Sphingolipid changes in human A549 lung cancer cells treated with 10 µM fumonisin B1

Human A549 lung cancer cells were treated for 24 h with 10 µM fumonisin B1 or vehicle (0.1% DMSO), in medium with 20% fetal bovine serum and 13C-labelled serine and glycine. Fumonisin B1 inhibits the ceramide synthases, which N-acylate sphingoid bases. It is usually described as a general inhibitor of these enzymes, but the study reports that it is selective among the synthase isozymes. Blocking this step lowers ceramides and their downstream products, such as sphingomyelin, and can cause free sphingoid bases to build up. Sphingolipids were measured by reversed-phase LC-MS.

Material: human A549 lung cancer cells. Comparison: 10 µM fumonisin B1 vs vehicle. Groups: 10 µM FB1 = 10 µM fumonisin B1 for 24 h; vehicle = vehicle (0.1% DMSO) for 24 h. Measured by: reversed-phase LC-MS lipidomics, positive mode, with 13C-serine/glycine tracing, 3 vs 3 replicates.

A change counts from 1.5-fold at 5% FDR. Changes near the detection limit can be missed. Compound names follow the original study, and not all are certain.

Of 24 compounds tested, 2 were higher and 10 lower in “10 µM FB1” than in “vehicle”.

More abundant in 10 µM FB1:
Molecule,Fold change,Replicates agreeing
SPB 18:1;O2,2-fold,3/3
SM 42:0;O2,1.7-fold,3/3

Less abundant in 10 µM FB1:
Name,Fold change,Replicates agreeing
Cer 18:1;O2/16:0,70-fold,3/3
Cer 18:1;O2/23:0,2.5-fold,3/3
SM 35:1;O2,2.4-fold,3/3
SM 34:1;O2,2.2-fold,3/3
Cer 18:1;O2/24:1,2.2-fold,3/3
SM 32:1;O2,2.1-fold,3/3
Cer 18:1;O2/24:0,2-fold,3/3
Cer 18:1;O2/22:0,1.9-fold,3/3
SM 33:1;O2,1.9-fold,3/3
SM 34:0;O2,1.8-fold,3/3

Cer 18:1;O2/16:0 shows by far the largest decrease, about 70-fold, while very-long-chain ceramides (C22–C24) fall only about twofold. This is consistent with the C16-producing synthases being most sensitive to the inhibitor. Free sphingosine (SPB 18:1;O2) doubles, and several sphingomyelins, including SM 34:1;O2, fall about twofold.